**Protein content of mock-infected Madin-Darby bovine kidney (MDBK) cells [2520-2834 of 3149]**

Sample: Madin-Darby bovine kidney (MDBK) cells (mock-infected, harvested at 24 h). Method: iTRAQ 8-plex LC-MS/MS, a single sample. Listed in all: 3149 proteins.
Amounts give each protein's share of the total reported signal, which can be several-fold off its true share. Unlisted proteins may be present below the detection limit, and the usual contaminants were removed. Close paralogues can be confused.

| rank | gene | description | amount (ppm) |
| --- | --- | --- | --- |
| 2520 | CCNA2 | Cyclin-A2 | 48 |
| 2521 | COMMD5 | COMM domain-containing protein 5 | 47 |
| 2522 | MRPL37 | Large ribosomal subunit protein mL37 | 47 |
| 2523 | SAP30BP | SAP30 binding protein | 47 |
| 2524 | HPS6 | Hermansky-Pudlak syndrome 6 protein homolog | 47 |
| 2525 | METTL3 | METTL3 protein | 47 |
| 2526 | XPO4 | Exportin 4 | 47 |
| 2527 | LAMTOR1 | Ragulator complex protein LAMTOR1 | 47 |
| 2528 | TMEM33 | Transmembrane protein 33 | 47 |
| 2529 | SPATS2L | Spermatogenesis associated serine rich 2 like | 47 |
| 2530 | RRP15 | RRP15-like protein | 46 |
| 2531 | CCDC88A | Coiled-coil domain containing 88A | 46 |
| 2532 | Irak4 | Interleukin-1 receptor-associated kinase 4 transcript variant 1 | 46 |
| 2533 | WDR11 | BRWD2 protein | 46 |
| 2534 | OTUD7B | OTU deubiquitinase 7B | 46 |
| 2535 | IKBKB | Inhibitor of nuclear factor kappa-B kinase subunit beta | 46 |
| 2536 | LOC530070 | LOC530070 protein | 46 |
| 2537 | INPPL1 | Inositol polyphosphate phosphatase like 1 | 46 |
| 2538 | DST | Dystonin | 46 |
| 2539 | BLOC1S4 | Biogenesis of lysosomal organelles complex 1 subunit 4 | 46 |
| 2540 | TSFM | Elongation factor Ts, mitochondrial | 46 |
| 2541 | WDR55 | WD repeat-containing protein 55 | 46 |
| 2542 | WDR70 | WD repeat-containing protein 70 | 46 |
| 2543 | TIMM50 | Translocase of inner mitochondrial membrane 50 homolog | 46 |
| 2544 | DECR1 | 2,4-dienoyl-CoA reductase 1 | 46 |
| 2545 | SLC29A1 | Equilibrative nucleoside transporter 1 | 46 |
| 2546 | MRPL39 | Mitochondrial ribosomal protein L39 | 46 |
| 2547 | CDC40 | Cell division cycle 40 | 46 |
| 2548 | VMA22 | Vacuolar ATPase assembly protein VMA22 | 46 |
| 2549 | CNOT3 | CCR4-NOT transcription complex subunit 3 | 46 |
| 2550 | FBXO7 | F-box only protein 7 | 46 |
| 2551 | MGC134282 | Chromosome 29 C11orf98 homolog | 46 |
| 2552 | IFIT3 | Interferon-induced protein with tetratricopeptide repeats 3 | 46 |
| 2553 | FAHD2A | Oxaloacetate tautomerase FAHD2A, mitochondrial | 45 |
| 2554 | STXBP3 | STXBP3 protein | 45 |
| 2555 | MPP1 | 55 kDa erythrocyte membrane protein | 45 |
| 2556 | USP4 | Ubiquitin carboxyl-terminal hydrolase 4 | 45 |
| 2557 | SIRT5 | NAD-dependent protein deacylase sirtuin-5, mitochondrial | 45 |
| 2558 | GIT2 | GIT ArfGAP 2 | 45 |
| 2559 | MRPL57 | Large ribosomal subunit protein mL63 | 45 |
| 2560 | NMD3 | 60S ribosomal export protein NMD3 | 45 |
| 2561 | QRSL1 | Glutamyl-tRNA(Gln) amidotransferase subunit A, mitochondrial | 45 |
| 2562 | COL6A1 | Collagen type VI alpha 1 chain | 45 |
| 2563 | FTO | FTO protein | 45 |
| 2564 | QSOX2 | Sulfhydryl oxidase | 45 |
| 2565 | UBE2Z | Ubiquitin conjugating enzyme E2 Z | 45 |
| 2566 | TMEM43 | TMEM43 protein | 45 |
| 2567 | OGFOD1 | Prolyl 3-hydroxylase OGFOD1 | 44 |
| 2568 | RAB27A | RAB27A protein | 44 |
| 2569 | CC2D1B | Coiled-coil and C2 domain containing 1B | 44 |
| 2570 | UFL1 | E3 UFM1-protein ligase 1 | 44 |
| 2571 | PPP6R1 | Serine/threonine-protein phosphatase 6 regulatory subunit 1 | 44 |
| 2572 | FANCD2 | Fanconi anemia complementation group D2 | 44 |
| 2573 | CSK | Tyrosine-protein kinase CSK | 44 |
| 2574 | NUP210 | Nucleoporin 210 | 44 |
| 2575 | RNF20 | E3 ubiquitin-protein ligase BRE1A | 44 |
| 2576 | MAFF | Transcription factor MafF | 44 |
| 2577 | RPS6KA4 | Ribosomal protein S6 kinase | 44 |
| 2578 | PIK3C3 | PIK3C3 protein | 44 |
| 2579 | C7H19orf66 | Chromosome 19 open reading frame 66 | 44 |
| 2580 | MAP7D1 | MAP7 domain containing 1 | 44 |
| 2581 | PLEKHA5 | Pleckstrin homology domain containing A5 | 44 |
| 2582 | SKIV2L | Ski2 like RNA helicase | 44 |
| 2583 | ZNF217 | Zinc finger protein 217 | 44 |
| 2584 | PITPNA | Phosphatidylinositol transfer protein alpha isoform | 44 |
| 2585 | WDR73 | WD repeat domain 73 | 44 |
| 2586 | EHMT2 | Histone-lysine N-methyltransferase EHMT2 | 44 |
| 2587 | PKM | M1-type pyruvate kinase | 43 |
| 2588 | ANKLE2 | Ankyrin repeat and LEM domain containing 2 | 43 |
| 2589 | ARL2 | ADP-ribosylation factor-like protein 2 | 43 |
| 2590 | CBX1 | Chromobox 1 | 43 |
| 2591 | DDX41 | DDX41 protein | 43 |
| 2592 | OGFR | Opioid growth factor receptor | 43 |
| 2593 | BCL10 | B-cell CLL/lymphoma 10 | 43 |
| 2594 | RIPK2 | Receptor-interacting serine/threonine-protein kinase 2 | 43 |
| 2595 | HIKESHI | Protein Hikeshi | 43 |
| 2596 | MAPRE2 | Microtubule-associated protein RP/EB family member 2 | 43 |
| 2597 | EIF2D | Eukaryotic translation initiation factor 2D | 43 |
| 2598 | GYS1 | Glycogen [starch] synthase, muscle | 43 |
| 2599 | MAP7D3 | MAP7 domain containing 3 | 43 |
| 2600 | ZNF593 | Zinc finger protein 593 | 43 |
| 2601 | F11R | Junctional adhesion molecule A | 43 |
| 2602 | NLE1 | Notchless protein homolog 1 | 43 |
| 2603 | WDR33 | WD repeat domain 33 | 42 |
| 2604 | LRRC57 | LRRC57 protein | 42 |
| 2605 | VPS28 | Vacuolar protein sorting-associated protein 28 homolog | 42 |
| 2606 | RUNX1 | Runt-related transcription factor | 42 |
| 2607 | PI4KA | Phosphatidylinositol 4-kinase alpha | 42 |
| 2608 | MRPL20 | Large ribosomal subunit protein bL20m | 42 |
| 2609 | RASA2 | RAS p21 protein activator 2 | 42 |
| 2610 | EMC10 | ER membrane protein complex subunit 10 | 42 |
| 2611 | GTF2E2 | Transcription initiation factor IIE subunit beta | 42 |
| 2612 | CUL5 | Cullin 5 | 42 |
| 2613 | YRDC | Threonylcarbamoyl-AMP synthase | 42 |
| 2614 | G3N3B9 | Uncharacterized protein | 42 |
| 2615 | SLC35B2 | Solute carrier family 35 member B2 | 42 |
| 2616 | TAF10 | Transcription initiation factor TFIID subunit 10 | 42 |
| 2617 | CLASP1 | Cytoplasmic linker associated protein 1 | 42 |
| 2618 | SUMF2 | Inactive C-alpha-formylglycine-generating enzyme 2 | 42 |
| 2619 | EHHADH | Enoyl-CoA hydratase and 3-hydroxyacyl CoA dehydrogenase | 42 |
| 2620 | SPPL2B | Signal peptide peptidase like 2B | 42 |
| 2621 | BOD1L1 | Biorientation of chromosomes in cell division 1 like 1 | 42 |
| 2622 | LSM2 | U6 snRNA-associated Sm-like protein LSm2 | 42 |
| 2623 | IRF2BP2 | Interferon regulatory factor 2 binding protein 2 | 42 |
| 2624 | UCHL3 | Ubiquitin carboxyl-terminal hydrolase isozyme L3 | 42 |
| 2625 | WDR62 | WD repeat domain 62 | 42 |
| 2626 | YAP1 | Uncharacterized protein | 42 |
| 2627 | MEA1 | Male-enhanced antigen 1 | 42 |
| 2628 | DDX20 | DEAD-box helicase 20 | 42 |
| 2629 | ELP2 | Elongator acetyltransferase complex subunit 2 | 42 |
| 2630 | GGA1 | Golgi associated, gamma adaptin ear containing, ARF binding protein 1 | 42 |
| 2631 | RNF31 | E3 ubiquitin-protein ligase RNF31 | 42 |
| 2632 | SYMPK | Symplekin | 42 |
| 2633 | UBAP1 | UBAP1 protein | 41 |
| 2634 | APLP2 | Amyloid beta precursor like protein 2 | 41 |
| 2635 | PRP4K | Serine/threonine-protein kinase PRP4 homolog | 41 |
| 2636 | COPS7B | COP9 signalosome complex subunit 7b | 41 |
| 2637 | ARSB | ARSB protein | 41 |
| 2638 | RNF2 | RNF2 protein | 41 |
| 2639 | ARMC6 | ARMC6 protein | 41 |
| 2640 | GNG12 | Guanine nucleotide-binding protein G(I)/G(S)/G(O) subunit gamma-12 | 41 |
| 2641 | TRIP10 | Thyroid hormone receptor interactor 10 | 41 |
| 2642 | NUP37 | Nucleoporin 37 | 41 |
| 2643 | MAP3K7IP1 | MAP3K7IP1 protein | 41 |
| 2644 | ANAPC7 | Anaphase-promoting complex subunit 7 | 41 |
| 2645 | GGCT | Gamma-glutamylcyclotransferase | 41 |
| 2646 | VPS13C | Vacuolar protein sorting 13 homolog C | 41 |
| 2647 | TONSL | Tonsoku-like protein | 41 |
| 2648 | CASK | CASK protein | 41 |
| 2649 | NRDC | Nardilysin convertase | 41 |
| 2650 | INF2 | Inverted formin, FH2 and WH2 domain containing | 40 |
| 2651 | LRCH3 | Leucine rich repeats and calponin homology domain containing 3 | 40 |
| 2652 | UPP1 | Uridine phosphorylase | 40 |
| 2653 | LOC100336564 | Anaphase-promoting complex subunit 2 | 40 |
| 2654 | RAVER1 | RAVER1 protein | 40 |
| 2655 | PDPR | Pyruvate dehydrogenase phosphatase regulatory subunit, mitochondrial | 40 |
| 2656 | PPHLN1 | Periphilin 1 | 40 |
| 2657 | PAF1 | RNA polymerase II-associated factor 1 homolog | 40 |
| 2658 | MFAP1 | Microfibrillar-associated protein 1 | 40 |
| 2659 | CEP55 | Centrosomal protein 55 | 40 |
| 2660 | COG7 | Conserved oligomeric Golgi complex subunit 7 | 40 |
| 2661 | RBM19 | RNA binding motif protein 19 | 40 |
| 2662 | KTI12 | Protein KTI12 homolog | 39 |
| 2663 | ASPH | Aspartyl/asparaginyl beta-hydroxylase | 39 |
| 2664 | MZT2 | Mitotic-spindle organizing protein 2 | 39 |
| 2665 | GALK2 | Galactokinase 2 | 39 |
| 2666 | DLG1 | Discs large MAGUK scaffold protein 1 | 39 |
| 2667 | ANKFY1 | Ankyrin repeat and FYVE domain containing 1 | 39 |
| 2668 | PDF | Peptide deformylase | 39 |
| 2669 | SMAP1 | Small ArfGAP 1 | 39 |
| 2670 | TRIM56 | E3 ubiquitin-protein ligase TRIM56 | 39 |
| 2671 | RWDD1 | RWD domain containing 1 | 39 |
| 2672 | FAM241B | C28H10ORF35 protein | 39 |
| 2673 | ARHGEF17 | Rho guanine nucleotide exchange factor 17 | 39 |
| 2674 | THOC5 | THO complex subunit 5 homolog | 39 |
| 2675 | TANC1 | Tetratricopeptide repeat, ankyrin repeat and coiled-coil containing 1 | 39 |
| 2676 | VPS51 | Vacuolar protein sorting-associated protein 51 homolog | 39 |
| 2677 | BRD8 | Bromodomain containing 8 | 39 |
| 2678 | SELENOM | Selenoprotein M precursor | 38 |
| 2679 | GLYR1 | Putative oxidoreductase GLYR1 | 38 |
| 2680 | NMT2 | Glycylpeptide N-tetradecanoyltransferase | 38 |
| 2681 | SPDL1 | Protein Spindly | 38 |
| 2682 | TBC1D10A | TBC1D10A protein | 38 |
| 2683 | HDAC1 | Histone deacetylase 1 | 38 |
| 2684 | COQ9 | Ubiquinone biosynthesis protein COQ9, mitochondrial | 38 |
| 2685 | MAP2K2 | MAP2K2 protein | 38 |
| 2686 | DCP1A | DCP1A protein | 38 |
| 2687 | MRPL22 | Large ribosomal subunit protein uL22m | 38 |
| 2688 | ABHD16A | Protein ABHD16A | 38 |
| 2689 | LAS1L | LAS1 like, ribosome biogenesis factor | 38 |
| 2690 | PLEKHO2 | Pleckstrin homology domain-containing family O member 2 | 38 |
| 2691 | KIF23 | Kinesin-like protein | 38 |
| 2692 | HSD17B8 | Hydroxysteroid 17-beta dehydrogenase 8 | 38 |
| 2693 | NOL7 | Nucleolar protein 7 | 38 |
| 2694 | ZMYND8 | Zinc finger MYND-type containing 8 | 38 |
| 2695 | TECR | Very-long-chain enoyl-CoA reductase | 38 |
| 2696 | RELCH | RAB11 binding and LisH domain, coiled-coil and HEAT repeat containing | 38 |
| 2697 | RBM47 | RNA binding motif protein 47 | 38 |
| 2698 | NUP88 | Nucleoporin 88 | 38 |
| 2699 | TOMM5 | Mitochondrial import receptor subunit TOM5 homolog | 38 |
| 2700 | ACTR10 | Actin-related protein 10 | 37 |
| 2701 | PPP1R14C | Protein phosphatase 1 regulatory inhibitor subunit 14C | 37 |
| 2702 | WDR74 | WD repeat-containing protein 74 | 37 |
| 2703 | PHRF1 | LOC100126170 protein | 37 |
| 2704 | GMPR2 | GMP reductase 2 | 37 |
| 2705 | GCN1L1 | GCN1L1 protein | 37 |
| 2706 | G3BP2 | G3BP stress granule assembly factor 2 | 37 |
| 2707 | FAM208A | Family with sequence similarity 208 member A | 37 |
| 2708 | NRM | Nurim | 37 |
| 2709 | BCAM | Basal cell adhesion molecule | 37 |
| 2710 | EXOSC7 | Exosome component 7 | 37 |
| 2711 | SBF1 | SET binding factor 1 | 37 |
| 2712 | SCARB2 | SCARB2 protein | 37 |
| 2713 | PPP2CB | Serine/threonine-protein phosphatase 2A catalytic subunit beta isoform | 37 |
| 2714 | M-RIP | M-RIP protein | 37 |
| 2715 | AIFM2 | Ferroptosis suppressor protein 1 | 37 |
| 2716 | VPS26B | VPS26, retromer complex component B | 37 |
| 2717 | FBXO3 | F-box only protein 3 | 37 |
| 2718 | MAPK3 | Mitogen-activated protein kinase | 36 |
| 2719 | CCDC22 | Coiled-coil domain-containing protein 22 | 36 |
| 2720 | ABI1 | Abl interactor 1 | 36 |
| 2721 | ARHGEF5 | Rho guanine nucleotide exchange factor 5 | 36 |
| 2722 | HMMR | Hyaluronan mediated motility receptor | 36 |
| 2723 | GFPT1 | GFPT1 protein | 36 |
| 2724 | UBE2H | Ubiquitin-conjugating enzyme E2 H | 36 |
| 2725 | SASS6 | SAS-6 centriolar assembly protein | 36 |
| 2726 | INTS3 | Integrator complex subunit 3 | 36 |
| 2727 | SMG9 | Protein SMG9 | 36 |
| 2728 | STX2 | Syntaxin 2 | 36 |
| 2729 | AFAP1 | Actin filament associated protein 1 | 36 |
| 2730 | DUSP23 | DUSP23 protein | 36 |
| 2731 | URB2 | URB2 protein | 36 |
| 2732 | E1B7J1 | Elongation factor 1-alpha | 36 |
| 2733 | AURKB | Aurora kinase B | 36 |
| 2734 | NT5E | 5'-nucleotidase | 36 |
| 2735 | RASSF8 | Chromosome 12 open reading frame 2 | 36 |
| 2736 | UBTF | Upstream binding transcription factor, RNA polymerase I | 36 |
| 2737 | C19H17ORF81 | C19H17ORF81 protein | 36 |
| 2738 | NUP107 | Nucleoporin 107 | 35 |
| 2739 | WWC1 | WW and C2 domain containing 1 | 35 |
| 2740 | ZFAND2B | ZFAND2B protein | 35 |
| 2741 | CTR9 | CTR9 homolog, Paf1/RNA polymerase II complex component | 35 |
| 2742 | STX5 | Syntaxin-5 | 35 |
| 2743 | ISY1 | Uncharacterized protein | 35 |
| 2744 | KLHDC4 | Kelch domain containing 4 | 35 |
| 2745 | IPO8 | Importin 8 | 35 |
| 2746 | NPEPL1 | Aminopeptidase-like 1 | 35 |
| 2747 | STK3 | Serine/threonine kinase 3 | 35 |
| 2748 | OXA1L | Mitochondrial inner membrane protein OXA1L | 35 |
| 2749 | NUDT9 | NUDT9 protein | 35 |
| 2750 | MRPL17 | Large ribosomal subunit protein bL17m | 35 |
| 2751 | SPAG1 | Sperm associated antigen 1 | 35 |
| 2752 | DTX3L | Deltex E3 ubiquitin ligase 3L | 35 |
| 2753 | TIMM21 | Mitochondrial import inner membrane translocase subunit Tim21 | 34 |
| 2754 | TRADD | Tumor necrosis factor receptor type 1-associated DEATH domain protein | 34 |
| 2755 | NCOR2 | Nuclear receptor corepressor 2 | 34 |
| 2756 | SNX16 | Sorting nexin 16 | 34 |
| 2757 | SCAMP2 | Secretory carrier-associated membrane protein | 34 |
| 2758 | BCAS2 | Breast carcinoma amplified sequence 2 | 34 |
| 2759 | ZFP36L1 | ZFP36 ring finger protein like 1 | 34 |
| 2760 | TNFAIP2 | TNF alpha induced protein 2 | 34 |
| 2761 | Q58CU6 | Uncharacterized protein C1orf198 homolog | 34 |
| 2762 | SH3KBP1 | SH3KBP1 protein | 34 |
| 2763 | TRIO | Trio Rho guanine nucleotide exchange factor | 34 |
| 2764 | CAMLG | Calcium signal-modulating cyclophilin ligand | 34 |
| 2765 | NUDT5 | Nudix hydrolase 5 | 34 |
| 2766 | TRIM33 | Tripartite motif containing 33 | 34 |
| 2767 | METTL26 | Methyltransferase-like 26 | 34 |
| 2768 | SLC33A1 | Solute carrier family 33 (Acetyl-CoA transporter), member 1 | 33 |
| 2769 | MICU2 | EFHA1 protein | 33 |
| 2770 | LDAH | Lipid droplet associated hydrolase | 33 |
| 2771 | CTNNBL1 | Beta-catenin-like protein 1 | 33 |
| 2772 | PSMG1 | Proteasome assembly chaperone 1 | 33 |
| 2773 | INTS1 | Integrator complex subunit 1 | 33 |
| 2774 | SPATA5 | Spermatogenesis associated 5 | 33 |
| 2775 | TUBGCP4 | Gamma-tubulin complex component | 33 |
| 2776 | DAK | Dihydroxyacetone kinase 2 homolog (S. cerevisiae) | 33 |
| 2777 | LOC532875 | AAA+ ATPase domain-containing protein | 33 |
| 2778 | SMTNL2 | Smoothelin-like protein 2 | 33 |
| 2779 | ERCC3 | General transcription and DNA repair factor IIH helicase/translocase subunit XPB | 33 |
| 2780 | PAXBP1 | PAX3 and PAX7 binding protein 1 | 33 |
| 2781 | PPP1R9A | Protein phosphatase 1 regulatory subunit 9A | 33 |
| 2782 | ABHD12 | Lysophosphatidylserine lipase ABHD12 | 32 |
| 2783 | ZC3H13 | Zinc finger CCCH-type containing 13 | 32 |
| 2784 | MBOAT7 | Membrane-bound acylglycerophosphatidylinositol O-acyltransferase MBOAT7 | 32 |
| 2785 | ABCB10 | ATP binding cassette subfamily B member 10 | 32 |
| 2786 | EIF4E2 | Eukaryotic translation initiation factor 4E family member 2 | 32 |
| 2787 | UBLCP1 | Ubiquitin-like domain-containing CTD phosphatase 1 | 32 |
| 2788 | SLAIN1 | SLAIN motif family member 1 | 32 |
| 2789 | EXOC5 | Exocyst complex component 5 | 32 |
| 2790 | PECR | Peroxisomal trans-2-enoyl-CoA reductase | 32 |
| 2791 | MRPL49 | 39S ribosomal protein L49, mitochondrial | 32 |
| 2792 | KDELC1 | KDEL (Lys-Asp-Glu-Leu) containing 1 | 32 |
| 2793 | TACC1 | Transforming acidic coiled-coil containing protein 1 | 32 |
| 2794 | SPECC1L | Uncharacterized protein | 32 |
| 2795 | CUEDC2 | CUE domain-containing protein 2 | 32 |
| 2796 | COL5A1 | Collagen type V alpha 1 chain | 32 |
| 2797 | GALNT2 | Polypeptide N-acetylgalactosaminyltransferase | 32 |
| 2798 | YTHDC1 | YTH domain containing 1 | 32 |
| 2799 | AAK1 | AP2-associated protein kinase 1 | 32 |
| 2800 | SLU7 | Pre-mRNA-splicing factor SLU7 | 32 |
| 2801 | UBXN2B | UBX domain protein 2B | 32 |
| 2802 | UBFD1 | UBFD1 protein | 32 |
| 2803 | ADO | 2-aminoethanethiol dioxygenase | 32 |
| 2804 | RAB3GAP1 | RAB3 GTPase activating protein catalytic subunit 1 | 32 |
| 2805 | GNE | Bifunctional UDP-N-acetylglucosamine 2-epimerase/N-acetylmannosamine kinase | 31 |
| 2806 | MRPL1 | Large ribosomal subunit protein uL1m | 31 |
| 2807 | DLGAP5 | DLG associated protein 5 | 31 |
| 2808 | CARMIL1 | Capping protein regulator and myosin 1 linker 1 | 31 |
| 2809 | TTC37 | Tetratricopeptide repeat domain 37 | 31 |
| 2810 | LEMD2 | LEM domain containing 2 | 31 |
| 2811 | FAM136A | Protein FAM136A | 31 |
| 2812 | PDE6D | Retinal rod rhodopsin-sensitive cGMP 3',5'-cyclic phosphodiesterase subunit delta | 31 |
| 2813 | HTATSF1 | HIV-1 Tat specific factor 1 | 31 |
| 2814 | ATP6V1H | V-type proton ATPase subunit H | 31 |
| 2815 | TNS2 | Tensin 2 | 31 |
| 2816 | RNASEH1 | Ribonuclease H1 | 31 |
| 2817 | PACSIN3 | Protein kinase C and casein kinase substrate in neurons 3 | 31 |
| 2818 | ARHGAP12 | ARHGAP12 protein | 31 |
| 2819 | PPIC | Peptidyl-prolyl cis-trans isomerase C | 31 |
| 2820 | LYPLAL1 | LYPLAL1 protein | 31 |
| 2821 | POLD3 | DNA polymerase delta subunit 3 | 30 |
| 2822 | LRRFIP1 | Uncharacterized protein | 30 |
| 2823 | NUP35 | Nucleoporin NUP53 | 30 |
| 2824 | GIPC1 | GIPC PDZ domain containing family member 1 | 30 |
| 2825 | ANKZF1 | tRNA endonuclease ANKZF1 | 30 |
| 2826 | ERLEC1 | Endoplasmic reticulum lectin 1 | 30 |
| 2827 | CHAF1A | Chromatin assembly factor 1 subunit A | 30 |
| 2828 | G5E6K7 | Uncharacterized protein | 30 |
| 2829 | OPA3 | Mitochondrial optic atrophy 3 protein isoform b | 30 |
| 2830 | SCO1 | Protein SCO1 homolog, mitochondrial | 30 |
| 2831 | MRPL58 | Large ribosomal subunit protein mL62 | 30 |
| 2832 | QTRT2 | QTRTD1 protein | 30 |
| 2833 | IPO11 | Importin 11 | 30 |
| 2834 | ITGA2 | Integrin alpha-2 | 30 |